Glucosinolate hydrolysis products in kohlrabi (Brassica oleracea var. gongylodes) bulb core

The inner core of the swollen stem (bulb) of mature kohlrabi plants was freeze-dried and ground. The powder was then rewetted for an hour so that the plant's own myrosinase could break down its glucosinolates. The volatile breakdown products were extracted into methylene chloride and measured by GC-MS. Myrosinase normally yields isothiocyanates, but specifier proteins such as the epithiospecifier protein can divert the same glucosinolates to nitriles instead.

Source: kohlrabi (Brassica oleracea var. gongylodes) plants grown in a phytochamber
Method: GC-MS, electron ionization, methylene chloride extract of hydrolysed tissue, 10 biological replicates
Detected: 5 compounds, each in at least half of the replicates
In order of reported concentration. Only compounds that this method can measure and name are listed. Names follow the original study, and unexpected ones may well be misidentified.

name,seen in
5-(Methylthio)pentanenitrile,10/10
4-(Methylthio)butanenitrile,10/10
Erucin,10/10
3-Phenylpropionitrile,10/10
Indole-3-acetonitrile,5/10

Nitriles lead this list, above all 5-(methylthio)pentanenitrile and 4-(methylthio)butanenitrile, which come from glucoerucin and glucoiberverin. Erucin, the isothiocyanate from glucoerucin, is present at lower levels. The profile therefore reflects both the thioalkyl glucosinolates stored in the bulb and a strong diversion of their breakdown towards nitriles.